Title: Liver proteome of germ-free mice fed a borage oil diet [1-220 of 6391]

Livers were taken from germ-free mice, which have no gut microbes, fed a diet whose fat came from borage oil. Borage oil is rich in gamma-linolenic acid, an omega-6 polyunsaturated fatty acid. The study asks whether the protection that dietary polyunsaturated fats give against liver inflammation and steatohepatitis depends on the gut microbiota.

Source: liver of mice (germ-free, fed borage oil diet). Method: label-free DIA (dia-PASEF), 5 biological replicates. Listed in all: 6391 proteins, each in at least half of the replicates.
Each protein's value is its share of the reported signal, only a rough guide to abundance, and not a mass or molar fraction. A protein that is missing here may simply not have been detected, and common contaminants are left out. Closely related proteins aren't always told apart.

1. Bhmt (Betaine--homocysteine S-methyltransferase 1) [O35490]	1.5%
2. Cps1 (Carbamoyl-phosphate synthase [ammonia], mitochondrial) [Q8C196]	1.2%
3. Gapdh (Glyceraldehyde-3-phosphate dehydrogenase) [P16858]	0.94%
4. Ca3 (Carbonic anhydrase 3) [P16015]	0.92%
5. Aldob (Fructose-bisphosphate aldolase B) [Q91Y97]	0.82%
6. Hgd (Homogentisate 1,2-dioxygenase) [O09173]	0.76%
7. Rgn (Regucalcin) [Q64374]	0.74%
8. Ddt (D-dopachrome decarboxylase) [O35215]	0.74%
9. Cat (Catalase) [P24270]	0.71%
10. Atp5f1b (ATP synthase F(1) complex catalytic subunit beta, mitochondrial) [P56480]	0.71%
11. Aldh2 (Aldehyde dehydrogenase, mitochondrial) [P47738]	0.66%
12. Ass1 (Argininosuccinate synthase) [P16460]	0.66%
13. Acaa2 (3-ketoacyl-CoA thiolase, mitochondrial) [Q8BWT1]	0.63%
14. Prdx6 (Peroxiredoxin-6) [O08709]	0.63%
15. Fah (Fumarylacetoacetase) [P35505]	0.62%
16. Arg1 (Arginase-1) [Q61176]	0.54%
17. Atp5f1a (ATP synthase F(1) complex subunit alpha, mitochondrial) [Q03265]	0.53%
18. Eef1a1 (Elongation factor 1-alpha 1) [P10126]	0.53%
19. Hmgcs2 (Hydroxymethylglutaryl-CoA synthase, mitochondrial) [P54869]	0.48%
20. Fbp1 (Fructose-1,6-bisphosphatase 1) [Q9QXD6]	0.47%
21. Gnmt (Glycine N-methyltransferase) [Q9QXF8]	0.47%
22. Hadha (Trifunctional enzyme subunit alpha, mitochondrial) [Q8BMS1]	0.47%
23. Ahcy (Adenosylhomocysteinase) [P50247]	0.45%
24. Eno1 (Alpha-enolase) [P17182]	0.43%
25. Acaa1a (3-ketoacyl-CoA thiolase A, peroxisomal) [Q921H8]	0.43%
26. H2aj (Histone H2A.J) [Q8R1M2]	0.42%
27. Adh1 (Alcohol dehydrogenase 1) [P00329]	0.42%
28. Acat1 (Acetyl-CoA acetyltransferase, mitochondrial) [Q8QZT1]	0.42%
29. Hspa9 (Stress-70 protein, mitochondrial) [P38647]	0.41%
30. Sord (Sorbitol dehydrogenase) [Q64442]	0.4%
31. Fabp1 (Fatty acid-binding protein, liver) [P12710]	0.39%
32. Bhmt2 (S-methylmethionine--homocysteine S-methyltransferase BHMT2) [Q91WS4]	0.39%
33. Uox (Uricase) [P25688]	0.39%
34. Gpx1 (Glutathione peroxidase 1) [P11352]	0.37%
35. H2bc7/H2bc9/H2bc4/… (Histone H2B type 1-F/J/L) [P10853]	0.37%
36. Mif (Macrophage migration inhibitory factor) [P34884]	0.37%
37. Gstm1 (Glutathione S-transferase Mu 1) [P10649]	0.36%
38. Alb (Albumin) [P07724]	0.36%
39. Fh (Fumarate hydratase, mitochondrial) [P97807]	0.36%
40. Ces3b (Carboxylesterase 3B) [Q8VCU1]	0.36%
41. Aldh1a7 (Aldehyde dehydrogenase, cytosolic 1) [O35945]	0.35%
42. Oat (Ornithine aminotransferase, mitochondrial) [P29758]	0.34%
43. Mdh1 (Malate dehydrogenase, cytoplasmic) [P14152]	0.34%
44. P4hb (Protein disulfide-isomerase) [P09103]	0.34%
45. Aldh1l1 (Cytosolic 10-formyltetrahydrofolate dehydrogenase) [Q8R0Y6]	0.34%
46. Etfa (Electron transfer flavoprotein subunit alpha, mitochondrial) [Q99LC5]	0.34%
47. Akr1a1 (Aldo-keto reductase family 1 member A1) [Q9JII6]	0.33%
48. Akr1c6 (Estradiol 17 beta-dehydrogenase 5) [P70694]	0.33%
49. Got2 (Aspartate aminotransferase, mitochondrial) [P05202]	0.32%
50. Tpi1 (Triosephosphate isomerase) [P17751]	0.32%
51. Mdh2 (Malate dehydrogenase, mitochondrial) [P08249]	0.32%
52. Glud1 (Glutamate dehydrogenase 1, mitochondrial) [P26443]	0.32%
53. Eef2 (Elongation factor 2) [P58252]	0.31%
54. Dbi (Acyl-CoA-binding protein) [P31786]	0.31%
55. Hmgcl (Hydroxymethylglutaryl-CoA lyase, mitochondrial) [P38060]	0.31%
56. Hbb-b1 (Hemoglobin subunit beta-1) [P02088]	0.31%
57. Selenbp2 (Selenium-binding protein 2) [Q63836]	0.31%
58. Glul (Glutamine synthetase) [P15105]	0.3%
59. Hspd1 (60 kDa heat shock protein, mitochondrial) [P63038]	0.3%
60. Aldh1a1 (Aldehyde dehydrogenase 1A1) [P24549]	0.3%
61. Ephx2 (Bifunctional epoxide hydrolase 2) [P34914]	0.3%
62. Ehhadh (Peroxisomal bifunctional enzyme) [Q9DBM2]	0.29%
63. Gstp2 (Glutathione S-transferase P 2) [P46425]	0.29%
64. Gstz1 (Maleylacetoacetate isomerase) [Q9WVL0]	0.29%
65. Rps7 (Small ribosomal subunit protein eS7) [P62082]	0.28%
66. Hibadh (3-hydroxyisobutyrate dehydrogenase, mitochondrial) [Q99L13]	0.28%
67. Pgk1 (Phosphoglycerate kinase 1) [P09411]	0.28%
68. Hpd (4-hydroxyphenylpyruvate dioxygenase) [P49429]	0.27%
69. Vcp (Transitional endoplasmic reticulum ATPase) [Q01853]	0.27%
70. Gsta3 (Glutathione S-transferase A3) [P30115]	0.27%
71. Pc (Pyruvate carboxylase, mitochondrial) [Q05920]	0.27%
72. Scp2 (Sterol carrier protein 2) [P32020]	0.27%
73. Idh1 (Isocitrate dehydrogenase [NADP] cytoplasmic) [O88844]	0.27%
74. Ldha (L-lactate dehydrogenase A chain) [P06151]	0.27%
75. Prdx5 (Peroxiredoxin-5, mitochondrial) [P99029]	0.27%
76. Pdia3 (Protein disulfide-isomerase A3) [P27773]	0.26%
77. Prdx1 (Peroxiredoxin-1) [P35700]	0.26%
78. Acadm (Medium-chain specific acyl-CoA dehydrogenase, mitochondrial) [P45952]	0.26%
79. Bphl (Serine hydrolase BPHL) [Q8R164]	0.26%
80. Cyb5a (Cytochrome b5) [P56395]	0.26%
81. H4c1 (Histone H4) [P62806]	0.26%
82. Etfb (Electron transfer flavoprotein subunit beta) [Q9DCW4]	0.25%
83. Comt (Catechol O-methyltransferase) [O88587]	0.25%
84. Pgam1 (Phosphoglycerate mutase 1) [Q9DBJ1]	0.25%
85. Tkfc (Triokinase/FMN cyclase) [Q8VC30]	0.24%
86. Nme2 (Nucleoside diphosphate kinase B) [Q01768]	0.24%
87. Actg1 (Actin, cytoplasmic 2) [P63260]	0.24%
88. Gstp1 (Glutathione S-transferase P 1) [P19157]	0.24%
89. Ces1d (Carboxylesterase 1D) [Q8VCT4]	0.24%
90. Hadh (Hydroxyacyl-coenzyme A dehydrogenase, mitochondrial) [Q61425]	0.24%
91. Hspa5 (Endoplasmic reticulum chaperone BiP) [P20029]	0.24%
92. Ppia (Peptidyl-prolyl cis-trans isomerase A) [P17742]	0.23%
93. Hadhb (Trifunctional enzyme subunit beta, mitochondrial) [Q99JY0]	0.23%
94. Hsd17b10 (3-hydroxyacyl-CoA dehydrogenase type-2) [O08756]	0.23%
95. Aldh4a1 (Delta-1-pyrroline-5-carboxylate dehydrogenase, mitochondrial) [Q8CHT0]	0.22%
96. Abat (4-aminobutyrate aminotransferase, mitochondrial) [P61922]	0.22%
97. Hba (Hemoglobin subunit alpha) [P01942]	0.22%
98. Eef1a2 (Elongation factor 1-alpha 2) [P62631]	0.22%
99. Tkt (Transketolase) [P40142]	0.22%
100. Glyat (Glycine N-acyltransferase) [Q91XE0]	0.22%
101. Acads (Short-chain specific acyl-CoA dehydrogenase, mitochondrial) [Q07417]	0.21%
102. Q91V76 (Ester hydrolase C11orf54 homolog)	0.21%
103. Acox1 (Peroxisomal acyl-coenzyme A oxidase 1) [Q9R0H0]	0.21%
104. Gstm2 (Glutathione S-transferase Mu 2) [P15626]	0.21%
105. Hspa8 (Heat shock cognate 71 kDa protein) [P63017]	0.21%
106. Dld (Dihydrolipoyl dehydrogenase, mitochondrial) [O08749]	0.21%
107. Lap3 (Cytosol aminopeptidase) [Q9CPY7]	0.21%
108. Nudt7 (Peroxisomal coenzyme A diphosphatase NUDT7) [Q99P30]	0.21%
109. Mat1a (S-adenosylmethionine synthase isoform type-1) [Q91X83]	0.21%
110. Sardh (Sarcosine dehydrogenase, mitochondrial) [Q99LB7]	0.21%
111. Prdx2 (Peroxiredoxin-2) [Q61171]	0.21%
112. Haao (3-hydroxyanthranilate 3,4-dioxygenase) [Q78JT3]	0.21%
113. Calr (Calreticulin) [P14211]	0.21%
114. Actb (Actin, cytoplasmic 1) [P60710]	0.2%
115. Ppa1 (Inorganic pyrophosphatase) [Q9D819]	0.2%
116. Fasn (Fatty acid synthase) [P19096]	0.2%
117. Ces3a (Carboxylesterase 3A) [Q63880]	0.2%
118. Got1 (Aspartate aminotransferase, cytoplasmic) [P05201]	0.2%
119. Pebp1 (Phosphatidylethanolamine-binding protein 1) [P70296]	0.2%
120. Pdia6 (Protein disulfide-isomerase A6) [Q922R8]	0.2%
121. Gsto1 (Glutathione S-transferase omega-1) [O09131]	0.2%
122. Dmgdh (Dimethylglycine dehydrogenase, mitochondrial) [Q9DBT9]	0.19%
123. Acsm1 (Acyl-coenzyme A synthetase ACSM1, mitochondrial) [Q91VA0]	0.19%
124. Pygl (Glycogen phosphorylase, liver form) [Q9ET01]	0.19%
125. Ugp2 (UTP--glucose-1-phosphate uridylyltransferase) [Q91ZJ5]	0.19%
126. Cth (Cystathionine gamma-lyase) [Q8VCN5]	0.18%
127. Inmt (Indolethylamine N-methyltransferase) [P40936]	0.18%
128. Aldh7a1 (Alpha-aminoadipic semialdehyde dehydrogenase) [Q9DBF1]	0.18%
129. Glo1 (Lactoylglutathione lyase) [Q9CPU0]	0.18%
130. Mgst1 (Microsomal glutathione S-transferase 1) [Q91VS7]	0.18%
131. Tst (Thiosulfate sulfurtransferase) [P52196]	0.18%
132. Pah (Phenylalanine-4-hydroxylase) [P16331]	0.18%
133. Echs1 (Enoyl-CoA hydratase, mitochondrial) [Q8BH95]	0.18%
134. Ces1f (Carboxylesterase 1F) [Q91WU0]	0.18%
135. Aco1 (Cytoplasmic aconitate hydratase) [P28271]	0.17%
136. Abhd14b (Putative protein-lysine deacylase ABHD14B) [Q8VCR7]	0.17%
137. Dbt (Lipoamide acyltransferase component of branched-chain alpha-keto acid dehydrogenase complex, mitochondrial) [P53395]	0.17%
138. Aldh9a1 (4-trimethylaminobutyraldehyde dehydrogenase) [Q9JLJ2]	0.17%
139. Hyou1 (Hypoxia up-regulated protein 1) [Q9JKR6]	0.17%
140. Mthfd1 (C-1-tetrahydrofolate synthase, cytoplasmic) [Q922D8]	0.17%
141. Sdha (Succinate dehydrogenase [ubiquinone] flavoprotein subunit, mitochondrial) [Q8K2B3]	0.17%
142. Rdx (Radixin) [P26043]	0.17%
143. Ces1 (Liver carboxylesterase 1) [Q8VCC2]	0.17%
144. Aldh6a1 (Methylmalonate-semialdehyde/malonate-semialdehyde dehydrogenase [acylating], mitochondrial) [Q9EQ20]	0.17%
145. Acaa1b (3-ketoacyl-CoA thiolase B, peroxisomal) [Q8VCH0]	0.17%
146. Decr1 (2,4-dienoyl-CoA reductase [(3E)-enoyl-CoA-producing], mitochondrial) [Q9CQ62]	0.17%
147. Sult1a1 (Sulfotransferase 1A1) [P52840]	0.16%
148. Phb2 (Prohibitin-2) [O35129]	0.16%
149. Asl (Argininosuccinate lyase) [Q91YI0]	0.16%
150. Uqcrc2 (Cytochrome b-c1 complex subunit 2, mitochondrial) [Q9DB77]	0.16%
151. Gpd1 (Glycerol-3-phosphate dehydrogenase [NAD(+)], cytoplasmic) [P13707]	0.16%
152. Dpys (Dihydropyrimidinase) [Q9EQF5]	0.16%
153. Eci1 (Enoyl-CoA delta isomerase 1, mitochondrial) [P42125]	0.16%
154. Otc (Ornithine transcarbamylase, mitochondrial) [P11725]	0.16%
155. Nit2 (Omega-amidase NIT2) [Q9JHW2]	0.16%
156. Stard10 (START domain-containing protein 10) [Q9JMD3]	0.15%
157. Sec14l2 (SEC14-like protein 2) [Q99J08]	0.15%
158. Aldh8a1 (2-aminomuconic semialdehyde dehydrogenase) [Q8BH00]	0.15%
159. Pbld1 (Phenazine biosynthesis-like domain-containing protein 1) [Q9DCG6]	0.15%
160. Acat2 (Acetyl-CoA acetyltransferase, cytosolic) [Q8CAY6]	0.15%
161. Tf (Serotransferrin) [Q921I1]	0.15%
162. Gpi (Glucose-6-phosphate isomerase) [P06745]	0.15%
163. Ywhag (14-3-3 protein gamma) [P61982]	0.15%
164. Akr7a2 (Aflatoxin B1 aldehyde reductase member 2) [Q8CG76]	0.15%
165. Ftcd (Formimidoyltransferase-cyclodeaminase) [Q91XD4]	0.15%
166. Ndrg2 (Protein NDRG2) [Q9QYG0]	0.15%
167. Cmbl (Carboxymethylenebutenolidase homolog) [Q8R1G2]	0.15%
168. Actn1 (Alpha-actinin-1) [Q7TPR4]	0.15%
169. Urah (5-hydroxyisourate hydrolase) [Q9CRB3]	0.15%
170. Atp5pd (ATP synthase peripheral stalk subunit d, mitochondrial) [Q9DCX2]	0.15%
171. Pklr (Pyruvate kinase PKLR) [P53657]	0.15%
172. Rplp1 (Large ribosomal subunit protein P1) [P47955]	0.15%
173. Hspe1 (10 kDa heat shock protein, mitochondrial) [Q64433]	0.15%
174. Hspa2 (Heat shock-related 70 kDa protein 2) [P17156]	0.15%
175. Idh2 (Isocitrate dehydrogenase [NADP], mitochondrial) [P54071]	0.14%
176. Blvrb (Flavin reductase (NADPH)) [Q923D2]	0.14%
177. Cct2 (T-complex protein 1 subunit beta) [P80314]	0.14%
178. Rpsa (Small ribosomal subunit protein uS2) [P14206]	0.14%
179. Krt18 (Keratin, type I cytoskeletal 18) [P05784]	0.14%
180. Rps10 (Small ribosomal subunit protein eS10) [P63325]	0.14%
181. Rida (2-iminobutanoate/2-iminopropanoate deaminase) [P52760]	0.13%
182. Tuba1b (Tubulin alpha-1B chain) [P05213]	0.13%
183. Rplp2 (Large ribosomal subunit protein P2) [P99027]	0.13%
184. Aass (Alpha-aminoadipic semialdehyde synthase, mitochondrial) [Q99K67]	0.13%
185. Adk (Adenosine kinase) [P55264]	0.13%
186. Aox3 (Aldehyde oxidase 3) [G3X982]	0.13%
187. Galm (Galactose mutarotase) [Q8K157]	0.13%
188. Aco2 (Aconitate hydratase, mitochondrial) [Q99KI0]	0.13%
189. Suclg1 (Succinate--CoA ligase [ADP/GDP-forming] subunit alpha, mitochondrial) [Q9WUM5]	0.13%
190. Atp5f1c (ATP synthase F(1) complex subunit gamma, mitochondrial) [Q91VR2]	0.13%
191. Cox6b1 (Cytochrome c oxidase subunit 6B1) [P56391]	0.13%
192. Adh5 (Alcohol dehydrogenase class-3) [P28474]	0.13%
193. Atp5f1d (ATP synthase F(1) complex subunit delta, mitochondrial) [Q9D3D9]	0.13%
194. Hsd17b4 (Peroxisomal multifunctional enzyme type 2) [P51660]	0.13%
195. Mttp (Microsomal triglyceride transfer protein large subunit) [O08601]	0.13%
196. Phb1 (Prohibitin 1) [P67778]	0.12%
197. Cox6c (Cytochrome c oxidase subunit 6C) [Q9CPQ1]	0.12%
198. Pgm1 (Phosphoglucomutase-1) [Q9D0F9]	0.12%
199. Sod2 (Superoxide dismutase [Mn], mitochondrial) [P09671]	0.12%
200. Lypla1 (Acyl-protein thioesterase 1) [P97823]	0.12%
201. Atp5po (ATP synthase peripheral stalk subunit OSCP, mitochondrial) [Q9DB20]	0.12%
202. Bdh1 (D-beta-hydroxybutyrate dehydrogenase, mitochondrial) [Q80XN0]	0.12%
203. Tubb4b (Tubulin beta-4B chain) [P68372]	0.12%
204. Esd (S-formylglutathione hydrolase) [Q9R0P3]	0.12%
205. Hnrnpk (Heterogeneous nuclear ribonucleoprotein K) [P61979]	0.12%
206. Rps4x (Small ribosomal subunit protein eS4) [P62702]	0.12%
207. Iah1 (Isoamyl acetate-hydrolyzing esterase 1 homolog) [Q9DB29]	0.12%
208. Acsf2 (Medium-chain acyl-CoA ligase ACSF2, mitochondrial) [Q8VCW8]	0.12%
209. Ak2 (Adenylate kinase 2, mitochondrial) [Q9WTP6]	0.11%
210. Mup2 (Major urinary protein 2) [P11589]	0.11%
211. Ak3 (GTP:AMP phosphotransferase AK3, mitochondrial) [Q9WTP7]	0.11%
212. Krt8 (Keratin, type II cytoskeletal 8) [P11679]	0.11%
213. Rps3a (Small ribosomal subunit protein eS1) [P97351]	0.11%
214. Rps13 (Small ribosomal subunit protein uS15) [P62301]	0.11%
215. Hspa1b (Heat shock 70 kDa protein 1B) [P17879]	0.11%
216. Ddx3x (ATP-dependent RNA helicase DDX3X) [Q62167]	0.11%
217. Amdhd1 (Probable imidazolonepropionase) [Q9DBA8]	0.11%
218. Gdi2 (Rab GDP dissociation inhibitor beta) [Q61598]	0.11%
219. Cycs (Cytochrome c, somatic) [P62897]	0.11%
220. Hint2 (Adenosine 5'-monophosphoramidase HINT2) [Q9D0S9]	0.11%

Hepatocyte metabolic enzymes dominate the list. They include the methionine cycle (Bhmt, Gnmt, Ahcy), the urea cycle (Cps1, Ass1, Arg1), tyrosine breakdown (Hgd, Fah) and mitochondrial fatty acid oxidation and ketogenesis (Acaa2, Hadha, Hmgcs2).